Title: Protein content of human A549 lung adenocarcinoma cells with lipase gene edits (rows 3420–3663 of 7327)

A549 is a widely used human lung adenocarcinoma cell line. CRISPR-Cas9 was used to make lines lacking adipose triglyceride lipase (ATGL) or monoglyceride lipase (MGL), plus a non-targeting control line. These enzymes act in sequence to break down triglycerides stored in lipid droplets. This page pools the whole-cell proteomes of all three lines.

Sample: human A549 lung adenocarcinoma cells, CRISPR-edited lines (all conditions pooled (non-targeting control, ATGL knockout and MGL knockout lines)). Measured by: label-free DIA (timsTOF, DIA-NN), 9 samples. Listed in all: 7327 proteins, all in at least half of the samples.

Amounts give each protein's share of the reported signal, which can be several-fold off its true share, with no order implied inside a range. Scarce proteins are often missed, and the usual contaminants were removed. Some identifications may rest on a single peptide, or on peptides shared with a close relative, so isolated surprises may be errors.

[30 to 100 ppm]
Protein AATF (AATF); ATP-binding cassette sub-family F member 3 (ABCF3); Aminoacylase-1 (ACY1); Disintegrin and metalloproteinase domain-containing protein 17 (ADAM17); Gamma-adducin (ADD3); ADP-ribosylhydrolase ARH3 (ADPRS); Actin filament-associated protein 1 (AFAP1); Afadin (AFDN); AF4/FMR2 family member 4 (AFF4); ATPase family gene 2 protein homolog B (AFG2B); 1-acyl-sn-glycerol-3-phosphate acyltransferase beta (AGPAT2); Protein ELYS (AHCTF1); Dolichyl-phosphate beta-glucosyltransferase (ALG5).
Aprataxin (APTX); ADP-ribosylation factor GTPase-activating protein 2 (ARFGAP2); Arfaptin-2 (ARFIP2); Rho GTPase-activating protein 12 (ARHGAP12); AT-rich interactive domain-containing protein 2 (ARID2); Beta-arrestin-1 (ARRB1); Activating signal cointegrator 1 complex subunit 3 (ASCC3); Autophagy-related protein 9A (ATG9A); Beta-1,4-galactosyltransferase 4 (B4GALT4); BRISC and BRCA1-A complex member 2 (BABAM2); BAG family molecular chaperone regulator 5 (BAG5); B-cell lymphoma 3 protein (BCL3); B-cell CLL/lymphoma 7 protein family member B (BCL7B).
B-cell CLL/lymphoma 9-like protein (BCL9L); Vesicle transport protein SEC20 (BNIP1); BRI3-binding protein (BRI3BP); Transcription factor BTF3 homolog 4 (BTF3L4); UPF0235 protein C15orf40 (C15orf40); Complement C3 (C3); Carbonic anhydrase-related protein (CA8); F-actin-uncapping protein LRRC16A (CARMIL1); Chromobox protein homolog 8 (CBX8); Coiled-coil and C2 domain-containing protein 1A (CC2D1A); Mitochondrial potassium channel (CCDC51); CD81 antigen (CD81); Cyclin-dependent kinase 4 (CDK4).
Centrosomal protein of 170 kDa (CEP170); Centrosomal protein of 97 kDa (CEP97); Mitochondrial intermembrane space import and assembly protein 40 (CHCHD4); Protein CMSS1 (CMSS1); Conserved oligomeric Golgi complex subunit 8 (COG8); Coilin (COIL); COMM domain-containing protein 5 (COMMD5); COMM domain-containing protein 9 (COMMD9); COP9 signalosome complex subunit 5 (COPS5); Carnitine O-palmitoyltransferase 2, mitochondrial (CPT2); Cleavage stimulation factor subunit 2 tau variant (CSTF2T); Beta-catenin-like protein 1 (CTNNBL1); Lipoamide acyltransferase component of branched-chain alpha-keto acid dehydrogenase complex, mitochondrial (DBT).
DDB1- and CUL4-associated factor 7 (DCAF7); Dynactin subunit 6 (DCTN6); Probable ATP-dependent RNA helicase DDX10 (DDX10); ATP-dependent RNA helicase DDX51 (DDX51); Diacylglycerol kinase alpha (DGKA); Delta(24)-sterol reductase (DHCR24); Dihydroorotate dehydrogenase (quinone), mitochondrial (DHODH); DIS3-like exonuclease 2 (DIS3L2); DnaJ homolog subfamily C member 1 (DNAJC1); DnaJ homolog subfamily C member 10 (DNAJC10); DnaJ homolog subfamily C member 13 (DNAJC13); 2-(3-amino-3-carboxypropyl)histidine synthase subunit 2 (DPH2); Segment polarity protein dishevelled homolog DVL-2 (DVL2).
Eukaryotic translation initiation factor 4 gamma 3 (EIF4G3); ER membrane protein complex subunit 3 (EMC3); Transcription and mRNA export factor ENY2 (ENY2); E1A-binding protein p400 (EP400); Bifunctional epoxide hydrolase 2 (EPHX2); Erbin (ERBIN); Endoplasmic reticulum-Golgi intermediate compartment protein 2 (ERGIC2); Protein FAM168A (FAM168A); Protein FAM98C (FAM98C); Acidic fibroblast growth factor intracellular-binding protein (FIBP); Guanine nucleotide-binding protein subunit beta-4 (GNB4); Dihydroxyacetone phosphate acyltransferase (GNPAT); G-protein coupled receptor family C group 5 member C (GPRC5C).
Maleylacetoacetate isomerase (GSTZ1); Transcription initiation factor IIE subunit beta (GTF2E2); PTB domain-containing engulfment adapter protein 1 (GULP1); Factor VII-activating protease (HABP2); Intracellular hyaluronan-binding protein 4 (HABP4); Histone deacetylase 3 (HDAC3); E3 ubiquitin-protein ligase HECTD3 (HECTD3); Interleukin-6 receptor subunit beta (IL6ST); Innate immunity activator protein (INAVA); IQ motif and SEC7 domain-containing protein 1 (IQSEC1); Iron-responsive element-binding protein 2 (IREB2); Iron-sulfur cluster assembly enzyme ISCU (ISCU); Inositol 1,4,5-trisphosphate receptor-interacting protein (ITPRIP).
Transcription factor Jun (JUN); Lysine-specific demethylase 5C (KDM5C); Kinesin-like protein KIF23 (KIF23); Kelch domain-containing protein 4 (KLHDC4); Kinetochore-associated protein 1 (KNTC1); Ragulator complex protein LAMTOR5 (LAMTOR5); Leucine carboxyl methyltransferase 1 (LCMT1); RNA polymerase-associated protein LEO1 (LEO1); VIP36-like protein (LMAN2L); Lysophosphatidylcholine acyltransferase 2 (LPCAT2); Melanoma-associated antigen D1 (MAGED1); Microtubule-associated protein 1S (MAP1S); Methyl-CpG-binding protein 2 (MECP2).
Transport and Golgi organization protein 1 homolog (MIA3); MICAL-like protein 2 (MICALL2); Muskelin (MKLN1); CDK-activating kinase assembly factor MAT1 (MNAT1); M-phase phosphoprotein 8 (MPHOSPH8); MORF4 family-associated protein 1 (MRFAP1); Large ribosomal subunit protein uL16m (MRPL16); Large ribosomal subunit protein mL48 (MRPL48); Large ribosomal subunit protein mL63 (MRPL57); Myocardin-related transcription factor B (MRTFB); Metastasis-associated protein MTA1 (MTA1); Myelin expression factor 2 (MYEF2); N-alpha-acetyltransferase 30 (NAA30).
NADH dehydrogenase [ubiquinone] 1 alpha subcomplex subunit 5 (NDUFA5); NADH dehydrogenase [ubiquinone] flavoprotein 3, mitochondrial (NDUFV3); Nuclear envelope integral membrane protein 1 (NEMP1); NFATC2-interacting protein (NFATC2IP); NF-kappa-B inhibitor beta (NFKBIB); Cysteine desulfurase (NFS1); NmrA-like family domain-containing protein 1 (NMRAL1); Nucleolar protein 3 (NOL3); H/ACA ribonucleoprotein complex subunit 3 (NOP10); Nucleoplasmin-3 (NPM3); 7-methylguanosine phosphate-specific 5'-nucleotidase (NT5C3B); Tudor-interacting repair regulator protein (NUDT16L1); Diphosphoinositol polyphosphate phosphohydrolase 2 (NUDT4).
ADP-ribose pyrophosphatase, mitochondrial (NUDT9); NTF2-related export protein 1 (NXT1); Occludin (OCLN); Oligosaccharyltransferase complex subunit OSTC (OSTC); Osteoclast-stimulating factor 1 (OSTF1); 3-oxoacyl-[acyl-carrier-protein] synthase, mitochondrial (OXSM); Pre-B-cell leukemia transcription factor-interacting protein 1 (PBXIP1); PCNA-associated factor (PCLAF); Programmed cell death protein 4 (PDCD4); Peptide deformylase, mitochondrial (PDF); p53 and DNA damage-regulated protein 1 (PDRG1); Chronophin (PDXP); Peroxisomal membrane protein 11B (PEX11B).
Phosphorylated adapter RNA export protein (PHAX); Phosphatidylinositol 3-kinase catalytic subunit type 3 (PIK3C3); Phosphatidylinositol 5-phosphate 4-kinase type-2 gamma (PIP4K2C); Phosphatidylinositol transfer protein alpha isoform (PITPNA); Phospholipase D2 (PLD2); Pleiotropic regulator 1 (PLRG1); Mismatch repair endonuclease PMS2 (PMS2); Inositol hexakisphosphate and diphosphoinositol-pentakisphosphate kinase 2 (PPIP5K2); Protein phosphatase 1 regulatory subunit 12C (PPP1R12C); Serine/threonine-protein phosphatase 4 regulatory subunit 1 (PPP4R1); Protein regulator of cytokinesis 1 (PRC1); Prickle planar cell polarity protein 3 (PRICKLE3); Endothelial protein C receptor (PROCR).
Mitochondrial ribonuclease P catalytic subunit (PRORP); Proteasome subunit beta type-9 (PSMB9); Pentatricopeptide repeat-containing protein 1, mitochondrial (PTCD1); Protein tyrosine phosphatase type IVA 2 (PTP4A2); Securin (PTTG1/PTTG2); Pumilio homolog 2 (PUM2); Rab GTPase-binding effector protein 2 (RABEP2); Rab-like protein 3 (RABL3); RAF proto-oncogene serine/threonine-protein kinase (RAF1); Retinoic acid-induced protein 1 (RAI1); Ran-binding protein 10 (RANBP10); Ras GTPase-activating protein 1 (RASA1); Ras association domain-containing protein 2 (RASSF2).
Probable RNA-binding protein 19 (RBM19); Rhophilin-2 (RHPN2); Receptor-interacting serine/threonine-protein kinase 1 (RIPK1); Regulator of microtubule dynamics protein 1 (RMDN1); mRNA-capping enzyme (RNGTT); Regulation of nuclear pre-mRNA domain-containing protein 2 (RPRD2); Active regulator of SIRT1 (RPS19BP1); Ras-related GTP-binding protein A (RRAGA); Ras-related protein R-Ras2 (RRAS2); Protein S100-A3 (S100A3); Deoxynucleoside triphosphate triphosphohydrolase SAMHD1 (SAMHD1); Secretory carrier-associated membrane protein 2 (SCAMP2); Selenocysteine lyase (SCLY).
Syndecan-4 (SDC4); Selenoprotein F (SELENOF); Thioredoxin reductase-like selenoprotein T (SELENOT); Small glutamine-rich tetratricopeptide repeat-containing protein beta (SGTB); ADP/ATP translocase 1 (SLC25A4); Nonsense-mediated mRNA decay factor SMG9 (SMG9); Spermatogenesis-associated serine-rich protein 2 (SPATS2); SPRY domain-containing protein 4 (SPRYD4); Protein SPT2 homolog (SPTY2D1); SLIT-ROBO Rho GTPase-activating protein 2 (SRGAP2); Signal recognition particle receptor subunit alpha (SRPRA); Cohesin subunit SA-2 (STAG2); Serine/threonine-protein kinase 4 (STK4).
Syntaxin-binding protein 4 (STXBP4); Surfeit locus protein 1 (SURF1); Pre-mRNA-splicing factor SYF2 (SYF2); Nesprin-1 (SYNE1); E3 ubiquitin-protein ligase synoviolin (SYVN1); Serine/threonine-protein kinase TAO1 (TAOK1); tRNA (guanosine(18)-2'-O)-methyltransferase TARBP1 (TARBP1); TBC1 domain family member 17 (TBC1D17); Telomere length regulation protein TEL2 homolog (TELO2); Telomeric repeat-binding factor 2 (TERF2); Cytotoxic granule associated RNA binding protein TIA1 (TIA1); Metalloproteinase inhibitor 3 (TIMP3); Transmembrane 9 superfamily member 2 (TM9SF2).
Translation machinery-associated protein 16 (TMA16); Transmembrane protein 126A (TMEM126A); Dolichyl-diphosphooligosaccharide--protein glycosyltransferase subunit TMEM258 (TMEM258); E3 ubiquitin-protein ligase TRIM56 (TRIM56); Tetraspanin-15 (TSPAN15); Translocator protein (TSPO); Pre-rRNA-processing protein TSR2 homolog (TSR2); U5 small nuclear ribonucleoprotein TSSC4 (TSSC4); Gamma-tubulin complex component 3 (TUBGCP3); Gamma-taxilin (TXLNG); Thioredoxin-like protein 4A (TXNL4A); Ubiquitin-associated domain-containing protein 1 (UBAC1); Ubiquitin-conjugating enzyme E2 G1 (UBE2G1).
Ubiquilin-2 (UBQLN2); Protein unc-93 homolog B1 (UNC93B1); Vesicle-associated membrane protein 8 (VAMP8); Intermembrane lipid transfer protein VPS13A (VPS13A); Vacuolar protein sorting-associated protein 26B (VPS26B); Vacuolar protein sorting-associated protein 33A (VPS33A); Vacuolar protein sorting-associated protein 45 (VPS45); WASH complex subunit 2C (WASHC2C); WASH complex subunit 4 (WASHC4); WD repeat and FYVE domain-containing protein 1 (WDFY1); WD repeat-containing protein 82 (WDR82); Wolframin (WFS1); Tyrosine-protein kinase Yes (YES1).
Protein YIF1A (YIF1A); Zinc finger CCCH domain-containing protein 4 (ZC3H4); Zinc finger CCCH-type antiviral protein 1-like (ZC3HAV1L); Zinc finger C3HC-type protein 1 (ZC3HC1); Palmitoyltransferase ZDHHC13 (ZDHHC13); AN1-type zinc finger protein 6 (ZFAND6); Zinc finger protein 609 (ZNF609); Cytoplasmic 60S subunit biogenesis factor ZNF622 (ZNF622); E3 ubiquitin-protein ligase ZNRF2 (ZNRF2); Zinc finger ZZ-type and EF-hand domain-containing protein 1 (ZZEF1).